# Homo sapiens p53 and DNA damage-regulated protein 1 (PDRG1)

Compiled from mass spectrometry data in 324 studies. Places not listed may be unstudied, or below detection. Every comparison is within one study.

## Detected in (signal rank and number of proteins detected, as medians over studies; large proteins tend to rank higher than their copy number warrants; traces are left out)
* IMR-90 cells: no. 820 of 7500 (1 study)
* 2-cell embryo: no. 1900 of 6100 (1 study)
* SK-N-BE(2) cells: no. 2100 of 7600 (1 study)
* Flp-In 293 cells: no. 2300 of 7700 (1 study)
* HMy2.C1R cells: no. 2400 of 7700 (1 study)
* H1299 cells: no. 2400 of 7300 (3 studies, 1500 to 4100)
* AMO-1 cells: no. 2200 of 5300 (1 study)
* colon cancer cells: no. 2300 of 6100 (1 study)
* T-ALL cells: no. 2600 of 7500 (1 study)
* NCI-H660 cells: no. 3000 of 9500 (1 study)
* A431/CCKBR cells: no. 1900 of 3500 (1 study)
* U1 cells (Homo sapiens with Human immunodeficiency virus 1): no. 2600 of 6400 (1 study)
* Kasumi-1 cells: no. 2200 of 4500 (1 study)
* HT-29 cells: no. 3100 of 8300 (4 studies, 2400 to 3500)
* skin fibroblasts: no. 2500 of 5700 (3 studies, 2200 to 3700)
* SK-N-BE(2)-C cells: no. 2300 of 4700 (1 study)
* H460 cells: no. 2700 of 6500 (1 study)
* QBI-293 cells: no. 2800 of 7000 (1 study)
* lymphoma cell lines: no. 3300 of 9100 (1 study)
* RCC4 cells: no. 2800 of 6300 (1 study)
* HEK293 Flp-In cells: no. 3300 of 8400 (1 study)
* HMEC-1 cells: no. 2100 of 3300 (1 study)
* mobilized peripheral blood CD34+ cells: no. 3300 of 8300 (1 study)
* HUVEC-CS cells: no. 2800 of 5900 (1 study)
* H441 cells: no. 3200 of 7700 (2 studies, 2500 to 4000)
* K029A cells: no. 3000 of 6600 (1 study)
* COR-L24 cells: no. 3400 of 8500 (1 study)
* OCI cells: no. 2000 of 2900 (1 study)
* PANC-1 cells: no. 3200 of 7800 (3 studies, 1500 to 3300)
* BeWo b30 cells: no. 2300 of 4000 (1 study)
* MV4-11 cells: no. 3100 of 7000 (4 studies, 1200 to 5000)
* T-REx-293 cells: no. 3100 of 7100 (2 studies, 3000 to 3300)
* prostate cancer organoids: no. 3100 of 7100 (1 study)
* peripheral blood mononuclear cells: no. 2900 of 5900 (1 study)
* SW1990 cells: no. 3100 of 7000 (1 study)
* A549 cells (Homo sapiens with Influenza B virus): no. 2700 of 5300 (1 study)
* leukemic stem/progenitor cells: no. 3300 of 7800 (1 study)
* PC-3 cells: no. 3500 of 8300 (2 studies, 3200 to 3700)
* U937 cells: no. 2800 of 5400 (4 studies, 2300 to 3100)
* KMS-34 cells: no. 2600 of 4700 (1 study)
* iPSC-derived macrophages: no. 3700 of 9100 (1 study)
* fibroblasts (Homo sapiens with human cytomegalovirus): no. 3100 of 6600 (1 study)
* HEL cells: no. 2900 of 5500 (1 study)
* MEG-01 cells: no. 3300 of 7300 (2 studies, 2500 to 4100)
* DLD-1 cells: no. 3400 of 7800 (4 studies, 2600 to 4600)
* SK-N-SH cells (Homo sapiens with Severe acute respiratory syndrome coronavirus 2): no. 2700 of 4600 (1 study)
* Jurkat cells: no. 3300 of 6800 (9 studies, middle half 3100 to 4000)
* SNU-C5 cells (Homo sapiens with Escherichia coli): no. 3900 of 9100 (1 study)
* HAP1 cells: no. 3600 of 7300 (6 studies, 820 to 5900)
* UT-7 cells: no. 3200 of 5900 (1 study)
* T47D cells: no. 3400 of 6900 (1 study)
* keratinocytes: no. 2900 of 4900 (1 study)
* iPSC-derived astrocytes (Homo sapiens with JC polyomavirus): no. 3600 of 7600 (1 study)
* colorectal cancer organoids: no. 3300 of 6300 (2 studies, 2700 to 4000)
* SNU-C5 cells: no. 3700 of 8000 (1 study)
* SW480 cells: no. 3800 of 8200 (4 studies, 3300 to 5000)
* HEK293 cells: no. 3500 of 7100 (25 studies, middle half 2700 to 3800)
* prostate cancer cells: no. 4100 of 9600 (1 study)
* NCI-H2030 cells: no. 3400 of 6200 (1 study)
* SK-MEL-239 cells: no. 2900 of 4700 (1 study)
* A549 cells: no. 3600 of 7300 (14 studies, middle half 3200 to 4100)
* HT-1080 cells: no. 4000 of 8900 (1 study)
* HEK293T cells: no. 3600 of 7000 (11 studies, middle half 3000 to 4100)
* HEK293T cells (Homo sapiens with Severe acute respiratory syndrome coronavirus 2): no. 3100 of 5200 (1 study)
* A549 cells (Homo sapiens with Simian adenovirus Y25 with Severe acute respiratory syndrome coronavirus 2): no. 3400 of 6400 (1 study)
* K562 cells: no. 3400 of 6100 (13 studies, middle half 2800 to 3600)
* neural progenitor cells: no. 3700 of 7500 (2 studies, 3400 to 4100)
* KYSE-270 cells: no. 3900 of 8300 (1 study)
* SEM cells: no. 3900 of 8100 (1 study)
* bone marrow plasma cells: no. 2700 of 3900 (1 study)
* BT-549 cells: no. 3600 of 7000 (1 study)
* dermal fibroblasts: no. 3300 of 5900 (3 studies, 1600 to 5500)
* iPSC-derived retinal pigment epithelium: no. 3800 of 7600 (1 study)
* synovial membrane: no. 3700 of 7000 (1 study)
* KM12 cells: no. 3600 of 6700 (1 study)
* embryonic stem cells: no. 4100 of 8900 (3 studies, 3500 to 5200)
* THP-1 cells: no. 3600 of 6400 (3 studies, 3100 to 4500)
* Calu-3 cells (Homo sapiens with Severe acute respiratory syndrome coronavirus 2): no. 3800 of 7500 (2 studies, 3800 to 3900)
* OCI-AML3 cells: no. 2900 of 4300 (1 study)
* melanoma cells: no. 3800 of 7400 (1 study)
* HCT116 cells: no. 3600 of 6700 (18 studies, middle half 3200 to 4000)
* MCF10A cells: no. 4100 of 8400 (2 studies, 3700 to 4500)
* CD34+ hematopoietic stem/progenitor cells: no. 3700 of 7000 (1 study)
* hTERT RPE-1 cells: no. 3900 of 7800 (2 studies, 3200 to 4700)
* microglia: no. 3800 of 7200 (1 study)
* NCI-H929 cells: no. 4100 of 8500 (1 study)
* Huh7 cells (Homo sapiens with Severe acute respiratory syndrome coronavirus 2): no. 2900 of 4200 (1 study)
* A2780 cells: no. 3900 of 7300 (3 studies, 1500 to 4900)
* LNCaP cells: no. 4000 of 7700 (2 studies, 3500 to 4400)
* SK-MEL-2 cells: no. 3700 of 6600 (1 study)
* MIA PaCa-2 cells: no. 3500 of 6100 (5 studies, 2800 to 4700)
* GSC456 glioblastoma stem cells: no. 3800 of 7000 (1 study)
* jejunal enteroids: no. 3700 of 6700 (1 study)
* BT-474 cells: no. 4100 of 8000 (2 studies, 3100 to 5100)
* MDA-MB-231 cells: no. 3800 of 6700 (8 studies, middle half 3200 to 4400)
* U2OS cells: no. 3800 of 6700 (9 studies, middle half 3100 to 4300)
* Ramos cells: no. 3800 of 6700 (2 studies, 3300 to 4300)
* MCF-7 cells: no. 4000 of 7300 (10 studies, middle half 3300 to 4200)
* NCI-H1568 cells: no. 3900 of 7200 (1 study)
* mesangial cells: no. 3900 of 6800 (1 study)
* cancer cell lines: no. 3900 of 6900 (2 studies, 3900 to 4000)
* RKO cells: no. 4000 of 7100 (2 studies, 3100 to 4900)
* OPM-2 cells: no. 4300 of 8100 (1 study)
* SaOS-2 cells: no. 3500 of 5400 (2 studies, 2300 to 4700)
* OVCAR-8 cells: no. 3800 of 6300 (2 studies, 3700 to 3800)
* A549 cells (Homo sapiens with Human adenovirus C serotype 5): no. 3600 of 5600 (1 study)
* Huh7 cells: no. 4300 of 8200 (5 studies, 3200 to 6400)
* fibroblasts: no. 3900 of 6800 (1 study)
* aortic endothelial cells: no. 4500 of 8600 (1 study)
* skin organoid epidermis: no. 4100 of 7100 (1 study)
* BLM cells: no. 4200 of 7700 (1 study)
* PL-21 cells: no. 3700 of 5700 (1 study)
* LP-1 cells: no. 4400 of 8100 (1 study)
* MM.1S cells: no. 3600 of 5400 (3 studies, 3000 to 4100)
* cortical organoids: no. 3400 of 4900 (1 study)
* AGS cells: no. 3500 of 5300 (3 studies, 3300 to 4800)
* cerebral organoids: no. 4300 of 7800 (1 study)
* mammary xenograft tumor (Homo sapiens with Mus musculus): no. 4400 of 8100 (1 study)
* testis: no. 3700 of 5700 (1 study)
* SW620 cells: no. 4400 of 7900 (1 study)
* SH-SY5Y cells: no. 4300 of 7500 (9 studies, middle half 3700 to 4400)
* mesenchymal stem cells: no. 4100 of 6900 (2 studies, 4000 to 4100)
* MM6 cells: no. 3800 of 5900 (1 study)
* endothelial colony forming cells: no. 4500 of 8300 (1 study)
* PSN1 cells: no. 4700 of 8900 (1 study)
* iPSC-derived neuronal cells: no. 4300 of 7600 (1 study)
* iPSC-derived cardiomyocytes: no. 4600 of 8600 (2 studies, 3500 to 5600)
* SKM-1 cells: no. 3800 of 6000 (1 study)
* induced pluripotent stem cells: no. 4400 of 7800 (7 studies, 1800 to 5400)
* SW1463 cells: no. 4600 of 8600 (1 study)
* pericytes (Homo sapiens with Severe acute respiratory syndrome coronavirus 2): no. 4000 of 6500 (1 study)
* colorectal tumor: no. 5000 of 10000 (1 study)
* MOLT-4 cells: no. 3900 of 6100 (1 study)
* OCI-Ly1 cells: no. 4400 of 7900 (1 study)
* A375 cells: no. 4200 of 7100 (4 studies, 3300 to 4800)
* articular chondrocytes: no. 4300 of 7200 (1 study)
* HMC3 cells: no. 4500 of 8200 (1 study)
* GP2d cells: no. 4000 of 6200 (1 study)
* pericytes (Homo sapiens with Human immunodeficiency virus 1 with Severe acute respiratory syndrome coronavirus 2): no. 4100 of 6500 (1 study)
* Merkel cell carcinoma xenograft tumor (Homo sapiens with Mus musculus): no. 5200 of 11000 (1 study)
* 1321N1 cells: no. 5200 of 11000 (1 study)
* cholangiocytes: no. 4400 of 7500 (1 study)
* A-498 cells: no. 4400 of 7400 (1 study)
* cardiac endothelial cells: no. 4700 of 8400 (1 study)
* KG-1 cells: no. 4000 of 6000 (1 study)
* LPS141 cells: no. 4200 of 6600 (1 study)
* pancreatic cancer cells: no. 4300 of 7000 (2 studies, 3900 to 4700)
* ARPE-19 cells: no. 4700 of 8300 (1 study)
* dermal microvascular endothelial cells: no. 4200 of 6700 (2 studies, 3600 to 4800)
* HFFF2 cells (Homo sapiens with Human betaherpesvirus 5): no. 4300 of 6800 (1 study)
* PLB-985 cells: no. 4000 of 5900 (1 study)
* Mono-Mac-6 cells: no. 4000 of 6000 (1 study)
* DU145 cells: no. 4100 of 6200 (2 studies, 4000 to 4200)
* cultured cancer cells: no. 4800 of 8300 (1 study)
* retinal pigment epithelium: no. 4400 of 7100 (1 study)
* HPAC cells: no. 4100 of 6100 (1 study)
* granulosa cells: no. 4000 of 5700 (1 study)
* differentiated neural progenitor cells: no. 4100 of 5900 (1 study)
* pancreas: no. 4300 of 6400 (1 study)
* JJN-3 cells: no. 4900 of 8400 (1 study)
* SK-MEL-147 cells: no. 4800 of 8000 (1 study)
* 22Rv1 cells: no. 4600 of 7300 (1 study)
* cervical squamous cell carcinoma cells: no. 4300 of 6300 (1 study)
* induced neurons: no. 4800 of 8100 (2 studies, 3600 to 6100)
* colon organoids: no. 4600 of 7500 (1 study)
* AsPC-1 cells: no. 4400 of 6700 (1 study)
* HFFF2 cells: no. 4400 of 6700 (1 study)
* blood outgrowth endothelial cells: no. 4900 of 8300 (1 study)
* lung endothelial cells: no. 5000 of 8500 (1 study)
* NB4 cells: no. 4200 of 6000 (1 study)
* A549-hACE2 cells (Homo sapiens with Severe acute respiratory syndrome coronavirus 2): no. 4400 of 6700 (1 study)
* liver endothelial cells: no. 5000 of 8400 (1 study)
* SU.86.86 cells: no. 4800 of 7900 (1 study)
* HUVEC: no. 5000 of 8500 (3 studies, 3500 to 5200)
* glioblastoma cells: no. 5100 of 8700 (2 studies, 4900 to 5300)
* cancer-associated fibroblasts: no. 4300 of 6400 (1 study)
* Huh7 cells (Homo sapiens with MERS coronavirus): no. 4500 of 6900 (1 study)
* foreskin fibroblasts: no. 4600 of 7200 (1 study)
* ovarian tumor: no. 5200 of 8900 (1 study)
* brain endothelial cells: no. 5100 of 8500 (1 study)
* BE(2)-C cells: no. 4800 of 7400 (1 study)
* NALM-6 cells: no. 5000 of 8100 (1 study)
* cardiac organoids: no. 4500 of 6600 (1 study)
* A549 cells (Homo sapiens with Influenza A virus): no. 4700 of 7300 (2 studies, 3500 to 6000)
* A549-hACE2 cells: no. 4500 of 6700 (1 study)
* transplanted colon organoids: no. 4600 of 6700 (1 study)
* WM239A cells: no. 4700 of 7100 (1 study)
* kidney endothelial cells: no. 5200 of 8500 (1 study)
* pericytes: no. 4500 of 6500 (1 study)
* MD55A3 cells: no. 4900 of 7700 (1 study)
* HepG2 cells: no. 5100 of 8200 (5 studies, 3100 to 5100)
* iPSC-derived midbrain progenitor cells: no. 4600 of 6700 (1 study)
* VCaP cells: no. 4800 of 7100 (1 study)
* gastric cancer cell lines: no. 4900 of 7500 (1 study)
* OV81.2 cells: no. 4800 of 7200 (1 study)
* HFFF-TERT fibroblasts (Homo sapiens with human cytomegalovirus): no. 4900 of 7300 (1 study)
* TT cells: no. 5100 of 8100 (1 study)
* fibroblasts (Homo sapiens with Human betaherpesvirus 5): no. 4800 of 6900 (1 study)
* embryoid bodies: no. 5000 of 7200 (1 study)
* LS180 cells: no. 6100 of 11000 (1 study)
* RC-K8 cells: no. 5200 of 7800 (1 study)
* lentoid bodies: no. 5500 of 8700 (1 study)
* trophectoderm-like cells: no. 5500 of 8600 (1 study)
* HFFF-TERT fibroblasts (Homo sapiens with Human betaherpesvirus 5): no. 5300 of 7800 (1 study)
* LS1034 cells: no. 5400 of 7900 (1 study)
* lung: no. 6100 of 9800 (2 studies, 5900 to 6300)
* A431 cells: no. 5500 of 7900 (1 study)
* MDA-MB-468 cells: no. 6500 of 11000 (1 study)
* kidney tubular epithelial cells: no. 6100 of 9200 (1 study)
* SK-MEL-28 cells: no. 7300 of 11000 (1 study)

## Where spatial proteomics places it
* nucleus (UniProt gives cytoplasm): U2OS cells, SGBS adipocytes

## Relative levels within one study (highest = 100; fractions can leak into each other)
* haematopoietic and lymphoid cancer cell lines 100, stomach cancer cell lines 61, autonomic ganglia cancer cell lines 56, bone cancer cell lines 54, down to upper aerodigestive tract cancer cell lines 31
* HCC1569 cells 100, LCC2 cells 88, HCC1187 cells 79, HCC1954 cells 75, down to HCC1937 cells 50
* HCC1599 cells 100, MDA-MB-468 cells 46, HCC1937 cells 43, BT-549 cells 40, down to MDA-MB-453 cells 27
* HT-29 cells 100, RKO cells 95, induced pluripotent stem cells 49
* U-937 cells 100, UT-7 cells 67, MV4-11 cells 48, PL-21 cells 47, down to OCI-AML2 cells 15
* ALL-PO cells 100, DND-41 cells 81, KARPAS-45 cells 79, NALL-1 cells 78, down to TALL-104 cells 40
* COR-L24 cells 100, KYSE-270 cells 64, SU.86.86 cells 33, TT cells 28
* HuH-1 cells 100, PH5CH hepatocytes 82, SNU-387 cells 75, HLE cells 73, down to HepG2 cells 31
* SW1990 cells 100, MIA PaCa-2 cells 80, HPAC cells 47, Panc 10.05 cells 45, down to PANC-1 cells 39
* HuH-1 cells 100, PH5CH cells 82, PH5CH-LTm cells 75, SNU-387 cells 74, down to HepG2 cells 31

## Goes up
* interferon alpha (500 U/mL, 16 h) vs untreated, in eGFP-expressing cells, in human A549 cells with doxycycline-induced expression of a V5-tagged protein: 1.8-fold (n=3)
* EBV infection (2 days) vs uninfected, in primary B cells isolated from human peripheral blood and cultured: 1.5-fold (n=3)
* EBV infection (4 days) vs uninfected, in primary B cells isolated from human peripheral blood and cultured: 1.5-fold (n=3)
* EBV infection (7 days) vs uninfected, in primary B cells isolated from human peripheral blood and cultured: 1.3-fold (n=3)
* heat shock vs control, in crude chromatin fraction of human HEK293 cells: 2.4-fold (n=3)
* heat shock followed by recovery vs control, in crude chromatin fraction of human HEK293 cells: 2.4-fold (n=3)
* MG132 vs untreated, in wild type, in cytosolic fraction of human HEK293 cells: 1.5-fold (n=3)
* MG132 vs DMSO in complete medium, in human HEK293T cells: 1.7-fold (n=4)
* MG132 vs DMSO in cysteine-free medium, in human HEK293T cells: 2-fold (n=4)
* Inflachromene (5 days) vs untreated, in proliferative early-passage human IMR90 lung fibroblasts: 1.6-fold (n=3)
* iPSC 201B7 vs parental dermal fibroblasts, in human induced pluripotent stem cells 201B7 vs human dermal fibroblasts HDF1388 in culture: 1.5-fold (n=3)
* JC polyomavirus infection (day 21) vs mock infection, in small extracellular vesicles from the supernatant of human iPSC-derived astrocytes: 1.7-fold (n=4)
* JC polyomavirus infection (day 28) vs mock infection, in small extracellular vesicles from the supernatant of human iPSC-derived astrocytes: 1.7-fold (n=4)
* hepatocellular carcinoma tumor vs adjacent non-tumor tissue, in liver tissue from patients with hepatocellular carcinoma: 1.5-fold (n=124)
* 48 h after enzymatic dissociation vs undissociated monolayer, in human induced pluripotent stem cell-derived retinal pigment epithelium monolayers: 1.3-fold (n=3)
* 10 µM TBBPS vs DMSO (8 days), in in vitro differentiated human SGBS adipocytes: 2.2-fold (n=4)
* 8 days vs 0 min of differentiation, in human pluripotent stem cells differentiating into cerebral organoids: 1.3-fold (n=4)

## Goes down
* cortical organoids (BrainPhys medium) vs undifferentiated iPSCs, in 10-week cortical organoids differentiated from human induced pluripotent stem cells vs human induced pluripotent stem cells (UCLiOO017-A-1 line): 3.7-fold (n=3)
* YRDC knockdown vs control knockdown, both in high threonine medium, in human GSC456 glioblastoma stem cells: 1.4-fold (n=4)
* HBO1 overexpression vs empty vector, in human HEK293T cells: quantified only in vector control (n=3)
* NDUFB3 knockout vs wild type, in human HEK293T cells: 3.5-fold (n=3)
* narciclasine (24 h) vs DMSO, in human HMC3 microglial cells: 1.5-fold (n=3)
* Torin2 (24 h) vs DMSO, in human HMC3 microglial cells: 1.6-fold (n=3)
* Ngn2-induced neurons (18 days) vs hiPSCs, in human hiPSC-derived Ngn2-induced neurons vs human hiPSCs: 1.8-fold (n=2)
* LIN28A overexpression vs empty vector, in human K562 cells stably transduced with a lentiviral vector: 1.4-fold (n=3)
* long-term estrogen-deprived (LTED) vs parental, both serum-starved and unstimulated, in human MCF7 breast cancer cells: 2-fold (n=3)
* tamoxifen-resistant (TAMR) vs parental, both serum-starved and unstimulated, in human MCF7 breast cancer cells: 1.5-fold (n=3)
* long-term estrogen-deprived (LTED) cells in their own estrogen-free medium vs parental cells in normal medium, in human MCF7 breast cancer cells: 2-fold (n=3)
* long-term estrogen deprivation vs parental regular medium, in human MCF7 breast cancer cells: 1.9-fold (n=3)
* palbociclib (7 days) vs DMSO, in serum-containing medium, in human MDA-MB-231 breast cancer cells: 1.4-fold (n=2)
* talazoparib (50 nM, 48 h) vs DMSO, in human MEL202 uveal melanoma cells with SF3B1 R625G mutation: 1.4-fold (n=3)
* 100 nM crenolanib vs DMSO control, in human MOLM-14 acute myeloid leukemia cells: 1.3-fold (n=3)
* 500 nM brequinar (7 days) vs DMSO, in human PaTu-8902 pancreatic cancer cells: 1.6-fold (n=3)
* 5 uM brequinar (7 days) vs DMSO, in human PaTu-8902 pancreatic cancer cells: 1.4-fold (n=3)
* day 3 vs day 0 of neuronal induction, 2D culture, in human ReNcell neural stem cells differentiated into neurons: 1.8-fold (n=2)
* day 8 vs day 0 of neuronal induction, 2D culture, in human ReNcell neural stem cells differentiated into neurons: 1.9-fold (n=2)
* day 3 vs day 0 of neuronal induction, 3D culture, in human ReNcell neural stem cells differentiated into neurons: 1.3-fold (n=2)
* day 8 vs day 0 of neuronal induction, 3D culture, in human ReNcell neural stem cells differentiated into neurons: 1.5-fold (n=2)
* day 18 vs day 0 of neuronal induction, 3D culture, in human ReNcell neural stem cells differentiated into neurons: 1.9-fold (n=2)
* retinoic acid in 10% FBS for 6 days vs undifferentiated, in human SH-SY5Y neuroblastoma cells: 1.8-fold (n=3)
* retinoic acid in 3% FBS for 6 days vs undifferentiated, in human SH-SY5Y neuroblastoma cells: 2-fold (n=3)
* 20 nm ammonium gold nanoparticles (15 µg/mL, 24 h) vs untreated, in undifferentiated human THP-1 monocytic cells: 1.9-fold (n=3)
* 32 °C vs 37 °C in CPSF6 knockdown cells, in human U-2 OS osteosarcoma cells: quantified only in CPSF6 KD 37 °C (n=4)

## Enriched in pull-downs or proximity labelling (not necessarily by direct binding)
* RAF1 K375M-TurboID vs GFP-TurboID, both in full medium, in streptavidin pull-downs of biotinylated proteins from human cells with doxycycline-inducible TurboID fusions: 5.8-fold (n=3)
* RAF1 K375M-TurboID vs GFP-TurboID, both serum starved for 20 h, in streptavidin pull-downs of biotinylated proteins from human cells with doxycycline-inducible TurboID fusions: 2.9-fold (n=3)
* RAF1 catalytic domain-TurboID vs GFP-TurboID, both in full medium, in streptavidin pull-downs of biotinylated proteins from human cells with doxycycline-inducible TurboID fusions: 3.8-fold (n=3)
* RAF1 catalytic domain-TurboID vs GFP-TurboID, both serum starved for 20 h, in streptavidin pull-downs of biotinylated proteins from human cells with doxycycline-inducible TurboID fusions: 3.8-fold (n=3)
* PIH1D1 BioID vs EGFP BioID, with FBS, in streptavidin pull-downs of BioID-labelled proteins from human Flp-In T-REx 293 cells: 18-fold (n=3)
* PIH1D1 BioID vs EGFP BioID, starvation, in streptavidin pull-downs of BioID-labelled proteins from human Flp-In T-REx 293 cells: 31-fold (n=3)
* RPAP3 BioID vs EGFP BioID, with FBS, in streptavidin pull-downs of BioID-labelled proteins from human Flp-In T-REx 293 cells: 50-fold (n=3)
* RPAP3 BioID vs EGFP BioID, starvation, in streptavidin pull-downs of BioID-labelled proteins from human Flp-In T-REx 293 cells: 76-fold (n=3); this study has 2 more such comparisons
* ADAR1 p150 EAA mutant bait vs GFP control bait, no interferon, in tagged-bait pull-downs from human Flp-In T-REx 293 cells: quantified only in p150 EAA untreated (n=3)
* SH-SZT2 pull-down (starved) vs SH-GFP pull-down, in anti-Strep pull-downs from human HEK293 Flp-In T-REx cells inducibly expressing SH-tagged bait: 11-fold (n=6)
* FLAG-POLR3B wild type pull-down vs empty FLAG vector, both with riluzole, in anti-FLAG pull-downs from human HEK293 cells transfected with FLAG-tagged constructs: quantified only in WT riluzole (n=3)
* FLAG-POLR3B R103H pull-down vs empty FLAG vector, both with riluzole, in anti-FLAG pull-downs from human HEK293 cells transfected with FLAG-tagged constructs: quantified only in R103H riluzole (n=3)
* ASDURF-FLAG pull-down vs empty FLAG vector, in anti-FLAG pull-downs from human HEK293T cells: quantified only in ASDURF-FLAG (n=3)
* PPP1CA-FLAG pull-down (non-targeting siRNA) vs empty FLAG vector, in anti-FLAG pull-downs from human HEK293T cells: quantified only in PPP1CA siCTRL (n=3)
* PPP1CA-FLAG pull-down (URI1 siRNA) vs empty FLAG vector, in anti-FLAG pull-downs from human HEK293T cells: quantified only in PPP1CA siURI1 (n=3)
* wild-type RPAP3-FLAG pull-down vs empty FLAG vector, in anti-FLAG pull-downs from human HEK293T cells: quantified only in RPAP3 WT (n=3)
* wild-type URI1-FLAG pull-down vs empty FLAG vector, in anti-FLAG pull-downs from human HEK293T cells: quantified only in URI1 WT (n=3)
* PSMC2-BirA* pull-down vs BirA* alone, in streptavidin pull-downs from human HEK293T (Flp-In T-REx 293) cells with tetracycline-induced expression of the biotin ligase BirA*, grown with biotin: 4-fold (n=4)
* Flag-Tet2CD pull-down vs empty vector pull-down, in anti-FLAG pull-downs from human SW620 colon cancer cells: quantified only in SW620 Tet2CD (n=3, technical repeats)

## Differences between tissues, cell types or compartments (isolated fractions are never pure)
* nucleus vs cytosol, resting cells, in Homo sapiens CD4+ T cells: 3.2-fold lower (n=3)
* membrane/organelle fraction vs cytosol, resting cells, in Homo sapiens CD4+ T cells: 2.2-fold lower (n=3)
* HepG2 cells vs PH5CH hepatocytes, in Homo sapiens: 2.6-fold lower (n=3)
* HT-29 cells vs iPSCs, in Homo sapiens: 2-fold higher (n=3)
* hiPS cells vs HEK293 cells, both carrying inducible KRAB-dCas9, in Homo sapiens: 3.9-fold lower (n=3)
* nucleus vs cytosol, in human neural stem cells: 1.6-fold lower (n=4)
* RKO cells vs iPSCs, in Homo sapiens: 1.9-fold higher (n=3)